# Homo sapiens TMEM222, Transmembrane protein 222

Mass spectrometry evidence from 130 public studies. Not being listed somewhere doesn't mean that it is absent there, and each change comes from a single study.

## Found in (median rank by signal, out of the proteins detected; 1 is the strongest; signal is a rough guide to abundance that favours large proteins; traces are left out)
blood; rank 960 of 3400 (1 study)
jejunal enterocytes; rank 2100 of 6200 (1 study)
prostate cancer organoids; rank 2600 of 7100 (1 study)
jejunal enteroids; rank 2600 of 6700 (1 study)
jejunal mucosa; rank 2500 of 6400 (1 study)
granulosa cells; rank 2300 of 4600 (1 study)
iPSC-derived macrophages; rank 3200 of 9100 (1 study)
mature monocyte-derived dendritic cells (Homo sapiens with human herpesvirus 1); rank 2200 of 3800 (1 study)
frontal cortex; rank 2100 of 3300 (1 study)
mature monocyte-derived dendritic cells (Homo sapiens with human herpesvirus 2); rank 2300 of 3800 (1 study)
monocyte-derived mature dendritic cells (Homo sapiens with Human alphaherpesvirus 2); rank 2400 of 3900 (1 study)
CD4+ T cells; rank 3400 of 7700 (1 study)
hepatic stellate cells; rank 3100 of 6400 (1 study)
retinal pigment epithelium; rank 3400 of 7100 (1 study)
brainstem; rank 2600 of 4000 (1 study)
heart left ventricle; rank 3000 of 5500 (1 study)
monocyte-derived mature dendritic cells (Homo sapiens with Human alphaherpesvirus 1); rank 2500 of 3900 (1 study)
organotypic epidermis; rank 3400 of 6700 (1 study)
craniopharyngioma; rank 3000 of 5300 (1 study)
hepatocytes; rank 2900 of 4800 (4 studies, 2400 to 3100)
cerebral organoids; rank 3700 of 7800 (1 study)
MM.1S cells; rank 3300 of 6100 (2 studies, 2600 to 4100)
iPSC-derived cortical neurons; rank 3000 of 4600 (1 study)
white matter; rank 3600 of 6900 (1 study)
iPSC-derived neurons; rank 3800 of 7500 (2 studies, 3300 to 4400)
Calu-3 cells; rank 3900 of 7400 (1 study)
KM12C cells; rank 3700 of 6800 (1 study)
iPSC-derived midbrain dopaminergic neurons; rank 3700 of 6800 (2 studies, 3400 to 4000)
monocyte-derived macrophages; rank 3600 of 6300 (2 studies, 3500 to 3700)
SK-MEL-239 cells; rank 3100 of 4700 (1 study)
iPSC-derived endothelial cells; rank 3800 of 6700 (1 study)
blood outgrowth endothelial cells; rank 4200 of 8300 (1 study)
liver; rank 3200 of 4900 (5 studies, 1800 to 3800)
MV4-11 cells; rank 3600 of 5900 (2 studies, 2800 to 4300)
hippocampal graft (Homo sapiens with Mus musculus); rank 4100 of 7600 (1 study)
liver endothelial cells; rank 4300 of 8400 (1 study)
Calu-3 cells (Homo sapiens with Severe acute respiratory syndrome coronavirus 2); rank 4000 of 7400 (1 study)
aortic endothelial cells; rank 4400 of 8600 (1 study)
synovial fibroblasts; rank 3700 of 6000 (1 study)
microglia; rank 4000 of 7200 (1 study)
lung endothelial cells; rank 4400 of 8500 (1 study)
liver sinusoidal endothelial cells; rank 3900 of 6800 (1 study)
LGG275 astrocytoma cells; rank 3500 of 5300 (1 study)
1321N1 cells; rank 5000 of 11000 (1 study)
temporal cortex; rank 3600 of 5300 (1 study)
leukemic stem/progenitor cells; rank 4300 of 7800 (1 study)
mobilized peripheral blood CD34+ cells; rank 4500 of 8300 (1 study)
bone marrow mesenchymal stromal cells; rank 3800 of 5800 (1 study)
cardiac endothelial cells; rank 4500 of 8400 (1 study)
kidney endothelial cells; rank 4600 of 8500 (1 study)
SH-SY5Y cells; rank 4200 of 7000 (2 studies, 3700 to 4600)
OV231 cells; rank 4200 of 7200 (1 study)
HAP1 cells; rank 4600 of 8300 (2 studies, 2600 to 6500)
myocardium; rank 3900 of 6000 (1 study)
dermal fibroblasts; rank 3900 of 5900 (3 studies, 3800 to 4300)
brain endothelial cells; rank 4700 of 8500 (1 study)
DKFZ-BT66 cells; rank 3900 of 5700 (1 study)
kidney; rank 4100 of 6400 (1 study)
SK-MEL-28 cells; rank 5300 of 11000 (1 study)
AML cells; rank 4000 of 6000 (1 study)
Jurkat cells; rank 4100 of 6200 (2 studies, 2700 to 5500)
articular chondrocytes; rank 4400 of 7200 (1 study)
OVCAR-8 cells; rank 4200 of 6600 (1 study)
iPSC-derived cardiomyocytes; rank 4200 of 6400 (4 studies, 2700 to 5300)
A673 cells; rank 4200 of 6300 (1 study)
kidney cortex; rank 4200 of 6200 (1 study)
KM12SM cells; rank 4400 of 6700 (1 study)
T-REx-293 cells; rank 5100 of 8900 (1 study)
HEK293 cells; rank 4800 of 7700 (4 studies, 3600 to 6700)
Caco-2 cells (Homo sapiens with Severe acute respiratory syndrome coronavirus 2); rank 4700 of 7400 (1 study)
PANC-1 cells; rank 4700 of 7100 (2 studies, 3800 to 5500)
Caco-2 cells; rank 4700 of 7400 (1 study)
MCF-7 cells; rank 4800 of 7400 (3 studies, 4100 to 5000)
MelJuSo cells; rank 4500 of 6700 (1 study)
A549 cells; rank 4800 of 7600 (4 studies, 3400 to 5400)
cultured cancer cells; rank 5100 of 8300 (1 study)
placenta barrier model; rank 4700 of 7000 (1 study)
AsPC-1 cells; rank 4600 of 6700 (1 study)
SaOS-2 cells; rank 4700 of 7000 (1 study)
SW620 cells; rank 4700 of 6800 (1 study)
MDA-MB-468 cells; rank 5900 of 11000 (1 study)
peripheral blood mononuclear cells; rank 4600 of 6600 (1 study)
Huh7 cells; rank 5400 of 9000 (4 studies, 4600 to 5900)
skin organoid epidermis; rank 4800 of 7100 (1 study)
SK-N-BE(2) cells; rank 5000 of 7600 (1 study)
HepG2 cells; rank 5200 of 8200 (5 studies, 4300 to 6200)
OVCAR-3 cells; rank 5400 of 8700 (2 studies, 4200 to 6600)
GAMG cells; rank 4900 of 7000 (2 studies, 4600 to 5100)
K562 cells; rank 5200 of 7900 (2 studies, 5100 to 5300)
HUVEC; rank 5500 of 8900 (2 studies, 4800 to 6300)
PC-3 cells; rank 5100 of 7500 (1 study)
endothelial colony forming cells; rank 5400 of 8300 (1 study)
NALM-6 cells; rank 5400 of 8100 (1 study)
NCI-H929 cells; rank 5500 of 8500 (1 study)
Huh7 cells (Homo sapiens with Severe acute respiratory syndrome coronavirus 2); rank 5300 of 7600 (1 study)
HMy2.C1R cells; rank 5400 of 7700 (1 study)
HCT116 cells; rank 6100 of 9600 (2 studies, 5700 to 6400)
induced neurons; rank 5800 of 8700 (2 studies, 5200 to 6300)
colorectal tumor; rank 6200 of 10000 (1 study)
ovarian tumor; rank 6000 of 8900 (1 study)
NCI-H660 cells; rank 6400 of 9500 (1 study)
LS180 cells; rank 7000 of 11000 (1 study)
Merkel cell carcinoma xenograft tumor (Homo sapiens with Mus musculus); rank 7200 of 11000 (1 study)

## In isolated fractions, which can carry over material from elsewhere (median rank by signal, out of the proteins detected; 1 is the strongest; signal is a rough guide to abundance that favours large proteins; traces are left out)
NLF cells, plasma membrane; rank 600 of 4300 (1 study)
brain white matter, myelin; rank 650 of 4600 (1 study)
NBL-S cells, plasma membrane; rank 770 of 4800 (1 study)
SH-SY5Y cells, plasma membrane; rank 910 of 4600 (1 study)
IMR-5 cells, plasma membrane; rank 960 of 4500 (1 study)
NB-EBC1 cells, plasma membrane; rank 1100 of 5000 (1 study)
SK-N-AS cells, plasma membrane; rank 1100 of 4400 (1 study)
neuroblastoma xenograft, plasma membrane; rank 1200 of 4300 (1 study)
NGP cells, plasma membrane; rank 1300 of 5500 (1 study)
SK-N-BE(2)-C cells, plasma membrane; rank 1300 of 4900 (1 study)

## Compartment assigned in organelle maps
endoplasmic reticulum, including peroxisome; HCC827 cells, NCI-H322 cells
endoplasmic reticulum; A549 cells

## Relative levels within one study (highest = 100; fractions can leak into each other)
HCC70 cells 100, BT-549 cells 82, MCF7 cells 81, HCC1187 cells 66, down to HCC1954 cells 50
HCC2157 cells 100, BT-549 cells 65, SUM185PE cells 61, HCC1599 cells 50, down to MDA-MB-231 cells 39
fractions of MDA-MB-231 cells: large extracellular vesicles 100, motile vesicles 58, blebbisomes 46, small extracellular vesicles 24

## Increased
human ASC/TERT1 adipose-derived mesenchymal stem cells carrying an empty vector | osteogenic induction for 14 days vs growth medium (day 0), mock control cells | 2.2x (n=3)
human GSC456 glioblastoma stem cells | YRDC knockdown vs control knockdown, both in high threonine medium | 1.3x (n=4)
human HCC827 lung adenocarcinoma cells | gefitinib-resistant HCC827/GR vs parental HCC827 | 1.5x (n=3)
mitoplasts from human HEK293 cells | ATPAF1, ATPAF2 and FMC1 triple knockout vs wild type | 1.8x (n=2)
H9 human embryonic stem cells differentiating into induced neurons by NGN2 induction | day 4 vs day 0 of neuronal differentiation | 1.5x (n=2)
H9 human embryonic stem cells differentiating into induced neurons by NGN2 induction | day 6 vs day 0 of neuronal differentiation | 1.8x (n=2)
H9 human embryonic stem cells differentiating into induced neurons by NGN2 induction | day 8 vs day 0 of neuronal differentiation | 1.9x (n=2)
H9 human embryonic stem cells differentiating into induced neurons by NGN2 induction | day 10 vs day 0 of neuronal differentiation | 2.1x (n=2)
H9 human embryonic stem cells differentiating into induced neurons by NGN2 induction | day 12 vs day 0 of neuronal differentiation | 2.1x (n=2)
human iPSC-derived cells carrying doxycycline-inducible NGN2, cultured feeder-free | day 7 of neuronal induction vs undifferentiated iPSCs | 2.1x (n=3)
human iPSC-derived cells carrying doxycycline-inducible NGN2, cultured feeder-free | day 14 of neuronal induction vs undifferentiated iPSCs | 2.3x (n=3)
human iPSC-derived endothelial cells vs human induced pluripotent stem cells | iPSC-derived endothelial cells (day 21) vs undifferentiated iPSCs | 1.9x (n=3)
human Ff-I01 iPSCs differentiated into hepatocyte-like cells in 2D culture | day 7 of differentiation vs day 0 iPSCs | 1.9x (n=3)
human Ff-I01 iPSCs differentiated into hepatocyte-like cells in 2D culture | day 9 of differentiation vs day 0 iPSCs | 1.6x (n=3)
human Ff-I01 iPSCs differentiated into hepatocyte-like cells in 2D culture | day 11 of differentiation vs day 0 iPSCs | 1.7x (n=3)
human Ff-I01 iPSCs differentiated into hepatocyte-like cells in 2D culture | day 13 of differentiation vs day 0 iPSCs | 1.9x (n=3); this study has 2 more such comparisons
lysosomes isolated by Lyso-IP from human K562 CRISPRi cells (total lysosomal extract) | ATP6V1E1 knockdown vs non-targeting control | 2x (n=3)
human LNCaP cells grown in charcoal-stripped serum medium | 10 nM R1881 vs ethanol vehicle | 1.7x (n=3)
human PaTu-8902 pancreatic cancer cells | 5 uM brequinar (7 days) vs DMSO | 1.6x (n=3)
human PaTu-8988T pancreatic cancer cells | 5 uM brequinar (24 h) vs DMSO | 1.3x (n=3)
human ReNcell neural stem cells differentiated into neurons | day 8 vs day 0 of neuronal induction, 3D culture | 1.4x (n=2)
human ReNcell neural stem cells differentiated into neurons | day 18 vs day 0 of neuronal induction, 3D culture | 1.6x (n=2)
human U251 glioblastoma cells under continuous temozolomide treatment | temozolomide for 6 days vs untreated | 1.6x (n=5)

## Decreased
human HepG2 cells | PRMT6 knockout vs none, both in JMJD5 knockout cells | 1.6x (n=3)
human induced pluripotent stem cells 201B7 vs human dermal fibroblasts HDF1388 in culture | iPSC 201B7 vs parental dermal fibroblasts | 2.6x (n=3)
liver tissue from patients with hepatocellular carcinoma | hepatocellular carcinoma tumor vs adjacent non-tumor tissue | 1.6x (n=124)

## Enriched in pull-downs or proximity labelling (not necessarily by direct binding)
probe-labelling pull-downs from human HEK293 MSR cells | 10 uM Rabazi probe vs 10 uM rabeprazole without azide | 7.4x (n=3)
acyl-biotin exchange pull-downs from human HEK293T cells | with hydroxylamine vs without hydroxylamine | quantified only in with hydroxylamine (n=2)
anti-GFP pull-downs from human MCF-7 cells overexpressing GFP-tagged proteins vs anti-GFP pull-downs from human MCF-7 cells overexpressing GFP | GFP-TSPN6 pull-down vs GFP alone | quantified only in GFP-TSPN6 (n=4)
streptavidin pull-downs from human cells with doxycycline-induced NRAS Q61R expression after 14 days of senescence induction | 673A-MA probe pull-down vs DMSO no-probe control | quantified only in 673A-MA probe (n=4)
probe-labelled, click-enriched proteins from human PANC-1 cells overexpressing ZDHHC20 | ZDHHC20(Y181G) vs wild-type ZDHHC20, both labelled with 18-Bz probe | quantified only in Y181G mutant (n=4)

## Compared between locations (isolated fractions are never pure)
Homo sapiens | primary adipocytes vs stromal vascular fraction | 2.5x lower (n=7)
Homo sapiens CD4+ T cells | membrane/organelle fraction vs cytosol, resting cells | 8.2x higher (n=3)
extracellular vesicles from human MDA-MB-231 breast cancer cells | MoVes vs small EVs | 2.4x higher (n=3)